== Ddx6 (Probable ATP-dependent RNA helicase DDX6) in Mus musculus [P54823] (entries 1 to 225 of 450) ==

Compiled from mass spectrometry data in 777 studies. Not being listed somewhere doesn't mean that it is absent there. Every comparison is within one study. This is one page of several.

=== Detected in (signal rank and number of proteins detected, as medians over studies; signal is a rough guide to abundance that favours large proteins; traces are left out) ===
germinal vesicle oocytes — rank 77 of 3800 (2 studies, 37 to 120)
mini-oocytes — rank 110 of 6000 (1 study)
full-grown oocytes — rank 110 of 3200 (2 studies, 84 to 130)
MII oocytes — rank 120 of 3800 (4 studies, 95 to 160)
late 1-cell embryo — rank 160 of 5200 (2 studies, 100 to 210)
oocytes — rank 110 of 2000 (7 studies, 40 to 660)
1-cell embryo — rank 130 of 2000 (2 studies)
metaphase II oocytes — rank 120 of 1600 (1 study)
oocytes and preimplantation embryos — rank 190 of 2600 (1 study)
γδT17 cells — rank 340 of 6100 (1 study)
activated B cells — rank 440 of 7800 (2 studies, 270 to 620)
late 2-cell embryo — rank 410 of 5200 (2 studies, 230 to 590)
CLU177 cells — rank 400 of 4100 (1 study)
glomeruli — rank 630 of 9700 (1 study)
embryonic cerebral cortex — rank 500 of 6200 (2 studies, 440 to 560)
B16-F10 cells — rank 550 of 7400 (1 study)
retinal progenitor cells — rank 440 of 4700 (1 study)
spermatocytes — rank 540 of 7000 (1 study)
Pfa1 cells — rank 410 of 4100 (1 study)
C2C12 cells — rank 500 of 6100 (2 studies, 430 to 580)
lung adenocarcinoma cells — rank 480 of 5500 (1 study)
muscle satellite cells — rank 340 of 2700 (1 study)
B16 cells — rank 500 of 5600 (1 study)
blood progenitor cells — rank 610 of 8300 (1 study)
embryo head — rank 580 of 7400 (1 study)
embryo — rank 500 of 5400 (2 studies, 87 to 910)
bEnd.3 cells — rank 500 of 5300 (2 studies, 460 to 550)
immortalized macrophages — rank 490 of 4900 (1 study)
MutuDC cells — rank 560 of 6400 (1 study)
kidney medullary cells — rank 460 of 4200 (1 study)
activated splenocytes — rank 520 of 5000 (1 study)
thymus — rank 650 of 7800 (3 studies, 500 to 910)
Th17 cells — rank 510 of 4600 (2 studies, 380 to 630)
Ba/F3 cells — rank 530 of 4900 (3 studies, 440 to 600)
neuroblastoma tumor — rank 710 of 8200 (2 studies, 430 to 990)
spleen B cells — rank 610 of 5900 (2 studies, 560 to 660)
spleen T cells — rank 460 of 3300 (1 study)
natural killer cells — rank 540 of 4600 (2 studies, 460 to 620)
muscle stem cells — rank 620 of 5900 (2 studies, 350 to 880)
neocortex — rank 590 of 5100 (1 study)
CD8+ T cells — rank 660 of 6500 (15 studies, middle half 540 to 840)
anterior presomitic mesoderm — rank 710 of 7500 (1 study)
cardiac outflow tract — rank 660 of 6200 (1 study)
NCU10K cells — rank 500 of 3600 (1 study)
tail tendon — rank 410 of 2300 (1 study)
pancreatic cancer organoids — rank 610 of 5100 (1 study)
TtT/GF cells — rank 380 of 2000 (1 study)
T-cell blasts — rank 550 of 4100 (1 study)
glomerular endothelial cells — rank 540 of 4000 (1 study)
paw skin — rank 710 of 6900 (2 studies, 650 to 780)
mIMCD-3 cells — rank 610 of 5100 (2 studies, 450 to 780)
lymph node T cells — rank 720 of 7000 (1 study)
somites — rank 750 of 7500 (1 study)
AML12 cells — rank 560 of 4100 (3 studies, 510 to 620)
round spermatids — rank 710 of 6100 (2 studies, 550 to 860)
kidney glomerulus — rank 850 of 8800 (1 study)
cortical neurons (Mus musculus with West Nile virus) — rank 640 of 4800 (1 study)
spermatogonia — rank 700 of 5900 (2 studies, 550 to 860)
hippocampal neurons — rank 790 of 7300 (2 studies, 760 to 820)
bone marrow pro/pre-B cells — rank 600 of 4200 (1 study)
cytotoxic T cells — rank 750 of 6600 (5 studies, 620 to 940)
head — rank 710 of 5800 (1 study)
spinal cord neural stem cells — rank 690 of 5400 (1 study)
small cell lung cancer cells — rank 720 of 5700 (1 study)
pluripotent stem cells — rank 790 of 7000 (1 study)
posterior presomitic mesoderm — rank 820 of 7400 (1 study)
midbrain — rank 680 of 5100 (1 study)
podocytes — rank 710 of 5500 (2 studies, 620 to 800)
CT26 cells — rank 440 of 2100 (1 study)
neural progenitor cells — rank 470 of 2400 (3 studies, 390 to 790)
spinal cord macrophages — rank 890 of 8400 (1 study)
gastruloids — rank 690 of 5000 (1 study)
dorsal root ganglion — rank 870 of 7900 (3 studies, 720 to 1000)
fibroblasts — rank 790 of 6400 (2 studies, 460 to 1100)
marginal zone B cells — rank 700 of 4900 (1 study)
splenic marginal zone B cells — rank 710 of 4900 (1 study)
preCFU-E bone marrow progenitors — rank 670 of 4400 (1 study)
Th2 cells — rank 860 of 7200 (2 studies, 640 to 1100)
embryonic stem cells — rank 720 of 4900 (26 studies, middle half 570 to 900)
2-cell embryo — rank 440 of 1800 (2 studies, 310 to 570)
KP-1 cells — rank 620 of 3600 (1 study)
T cells — rank 740 of 5100 (4 studies, 590 to 1100)
peritoneal exudate cells — rank 710 of 4700 (1 study)
CD4+ T cells — rank 840 of 6600 (8 studies, middle half 760 to 920)
primary myoblasts — rank 740 of 5000 (2 studies, 420 to 1100)
preMegE bone marrow progenitors — rank 690 of 4200 (1 study)
nucleus pulposus — rank 690 of 4300 (1 study)
cortical neurons — rank 740 of 4900 (9 studies, middle half 600 to 840)
liver endothelial cells — rank 680 of 4100 (1 study)
Hoxb8 progenitor cells — rank 740 of 4800 (1 study)
LLC cells — rank 790 of 5500 (1 study)
naive CD8+ T cells — rank 740 of 4700 (2 studies, 420 to 1100)
colon epithelium (Mus musculus with Citrobacter rodentium) — rank 860 of 6300 (1 study)
spleen — rank 860 of 6300 (12 studies, middle half 730 to 970)
cortical cultures (Mus musculus with Human alphaherpesvirus 1) — rank 700 of 4100 (1 study)
spinal cord stem cell cultures — rank 770 of 4900 (1 study)
hematopoietic progenitor cells — rank 910 of 6600 (1 study)
pre-B cells — rank 620 of 3000 (2 studies, 300 to 930)
blood myeloid cells — rank 870 of 6000 (1 study)
embryonic fibroblasts — rank 780 of 4800 (26 studies, middle half 680 to 1000)
mesangial cells — rank 670 of 3500 (1 study)
cortical thymic epithelial cells — rank 610 of 2900 (1 study)
IMG microglial cells — rank 1000 of 7700 (2 studies, 990 to 1000)
pericytes — rank 800 of 5000 (1 study)
peritoneal mast cells — rank 780 of 4700 (1 study)
bone marrow neutrophils — rank 700 of 3700 (4 studies, 510 to 1600)
BV-2 cells — rank 900 of 6000 (5 studies, 600 to 1400)
NIH-3T3 cells — rank 790 of 4600 (8 studies, middle half 690 to 870)
stomach — rank 1000 of 7700 (3 studies, 810 to 1200)
iKras PDAC cells — rank 840 of 5100 (1 study)
ovary — rank 980 of 6900 (2 studies, 810 to 1200)
skin fibroblasts — rank 870 of 5400 (1 study)
mammary tumor cells — rank 620 of 2800 (2 studies, 490 to 750)
ML-1 cells — rank 1000 of 7000 (1 study)
cancer-associated fibroblasts — rank 890 of 5500 (1 study)
abscess interface (Mus musculus with Staphylococcus aureus) — rank 560 of 2200 (1 study)
activated CD4+ T cells — rank 820 of 4600 (2 studies, 560 to 1100)
J774A.1 cells — rank 930 of 5900 (1 study)
KPK cells — rank 730 of 3700 (1 study)
activated T cells — rank 580 of 2300 (1 study)
cortical cultures — rank 790 of 4200 (1 study)
neural retina — rank 960 of 6200 (2 studies, 850 to 1100)
pancreatic epithelial cells — rank 900 of 5400 (1 study)
nucleus accumbens — rank 900 of 5400 (1 study)
distal colon — rank 960 of 6000 (1 study)
fetal liver HSPCs — rank 760 of 3800 (1 study)
CGR8 cells — rank 970 of 6000 (1 study)
proximal colon — rank 980 of 5900 (1 study)
AML cells — rank 960 of 5600 (1 study)
forebrain excitatory neurons — rank 870 of 4700 (1 study)
ileum — rank 1000 of 6100 (1 study)
preosteoclasts — rank 950 of 5600 (1 study)
LM3 cells — rank 980 of 5800 (1 study)
testis — rank 960 of 5500 (8 studies, middle half 760 to 1200)
gastric epithelial cells — rank 860 of 4400 (1 study)
cortical astrocytes — rank 1000 of 6500 (1 study)
8-cell embryo — rank 570 of 1900 (4 studies, 380 to 840)
blastocyst — rank 860 of 4300 (4 studies, 750 to 2600)
4-cell embryo — rank 550 of 1700 (4 studies, 330 to 780)
small intestine — rank 1000 of 6000 (2 studies, 1000 to 1100)
lung neutrophils — rank 860 of 4000 (2 studies, 610 to 1100)
cultured microglia — rank 1100 of 7000 (1 study)
pancreatic islets — rank 1000 of 5900 (5 studies, 240 to 1100)
primary neurons — rank 1300 of 9200 (1 study)
lung tumor — rank 970 of 5000 (2 studies, 480 to 1500)
kidney abscess (Mus musculus with Staphylococcus aureus) — rank 630 of 2100 (1 study)
peritoneal macrophages — rank 1100 of 6800 (1 study)
C2C12 myotubes — rank 840 of 3700 (4 studies, 580 to 1300)
MH22a cells — rank 1100 of 6300 (1 study)
N9 microglia — rank 1100 of 6300 (1 study)
large intestine — rank 1200 of 7300 (1 study)
pancreatic cancer cells — rank 1200 of 7100 (1 study)
liver sinusoidal endothelial cells — rank 1200 of 6500 (1 study)
naive CD4+ T cells — rank 890 of 3800 (3 studies, 710 to 1200)
lung tumor-derived cells — rank 610 of 1800 (1 study)
intestinal organoids — rank 980 of 4600 (3 studies, 470 to 1000)
MPC3 cells — rank 740 of 2500 (1 study)
neural stem cells — rank 930 of 4000 (3 studies, 850 to 950)
3T3-L1 adipocytes — rank 800 of 3000 (1 study)
Hoxb8-derived neutrophils — rank 920 of 3900 (1 study)
retina — rank 830 of 3100 (15 studies, middle half 730 to 890)
RAW264.7 cells (Mus musculus with Streptococcus suis) — rank 800 of 2800 (1 study)
BMA3.1A7 cells — rank 1100 of 5500 (1 study)
forebrain — rank 1300 of 7600 (1 study)
Hoxb8-FL cells — rank 780 of 2600 (1 study)
lung — rank 1200 of 5700 (19 studies, middle half 870 to 1600)
astrocytes — rank 1300 of 6800 (2 studies, 280 to 2300)
tenocytes — rank 1200 of 6200 (1 study)
immortalized bone marrow-derived macrophages — rank 1100 of 4800 (4 studies, 700 to 1900)
bone marrow monocytes — rank 1000 of 4100 (1 study)
B cells — rank 1200 of 6000 (3 studies, 540 to 1300)
MIN6 cells — rank 1200 of 5600 (2 studies, 890 to 1500)
glomerulus — rank 1100 of 5100 (4 studies, 790 to 2000)
cortico-hippocampal neurons — rank 980 of 3800 (1 study)
lineage-negative bone marrow cells — rank 1000 of 4000 (1 study)
pancreas — rank 1100 of 4800 (4 studies, 240 to 1500)
bone marrow-derived macrophages — rank 1100 of 5100 (11 studies, middle half 970 to 1400)
lymph node fibroblastic reticular cells — rank 840 of 2800 (1 study)
bone marrow — rank 1100 of 4400 (4 studies, 720 to 1300)
microglia — rank 1200 of 5600 (10 studies, middle half 930 to 1800)
hippocampal graft (Homo sapiens with Mus musculus) — rank 1400 of 7600 (1 study)
soleus muscle — rank 1100 of 4800 (5 studies, 780 to 1900)
skin — rank 840 of 2700 (3 studies, 790 to 1200)
alveolar type 2 cells — rank 990 of 3700 (1 study)
right atrium — rank 1200 of 5500 (2 studies, 790 to 1600)
cerebellum — rank 960 of 3500 (12 studies, middle half 810 to 1300)
splenic CD4+ T cells — rank 670 of 1700 (1 study)
Y1 cells — rank 950 of 3400 (1 study)
reprogrammed hepatocytes — rank 1000 of 3800 (1 study)
dentate gyrus granule cell layer — rank 1000 of 3700 (1 study)
lung fibroblasts — rank 1400 of 7100 (1 study)
calvarial osteoblasts — rank 1200 of 4800 (1 study)
lens — rank 930 of 3100 (2 studies, 760 to 1100)
ear dermis — rank 750 of 2000 (1 study)
osteoclasts — rank 990 of 3400 (1 study)
Paneth cells — rank 1100 of 4600 (1 study)
bone marrow inflammatory monocytes — rank 1400 of 6700 (1 study)
kidney cortex — rank 720 of 1800 (1 study)
left atrium — rank 1200 of 5300 (2 studies, 840 to 1700)
alveolar macrophages — rank 1100 of 4000 (1 study)
brain — rank 1200 of 5000 (42 studies, middle half 1000 to 1500)
leukemia stem cells — rank 1300 of 6100 (2 studies, 1000 to 1700)
forepaw — rank 1000 of 3500 (1 study)
Hoxb8-derived macrophages — rank 1300 of 5100 (2 studies, 1000 to 1500)
colon epithelial cells — rank 1200 of 4700 (5 studies, 360 to 2200)
thoracic aorta — rank 1600 of 7900 (1 study)
inhibitory forebrain neurons — rank 1100 of 3800 (1 study)
NSC-34 cells — rank 1400 of 6300 (1 study)
Neuro-2a cells — rank 1300 of 5200 (4 studies, 860 to 1500)
gonadal white adipocytes — rank 1500 of 7600 (1 study)
back skin dermis — rank 770 of 1900 (1 study)
cardiomyocytes — rank 1400 of 5800 (2 studies, 1200 to 1500)
Hepa 1-6 cells — rank 1400 of 6100 (2 studies, 1100 to 1700)
cerebral cortex — rank 1200 of 4500 (15 studies, middle half 1000 to 1700)
peripheral nerve — rank 980 of 2900 (1 study)
jejunum — rank 1300 of 5400 (3 studies, 710 to 1400)
morula — rank 900 of 2400 (4 studies, 490 to 1500)
MEF cells — rank 1300 of 5100 (1 study)
cecum — rank 1200 of 4200 (1 study)
Paneth cells (Mus musculus with Salmonella enterica) — rank 1300 of 4600 (1 study)
sciatic nerve — rank 1400 of 5500 (6 studies, 890 to 2100)
hepatocellular carcinoma tumor — rank 620 of 1100 (1 study)
trachea — rank 670 of 1300 (1 study)
EpH4 cells — rank 800 of 1800 (1 study)
cultured hippocampal neurons — rank 1300 of 4400 (1 study)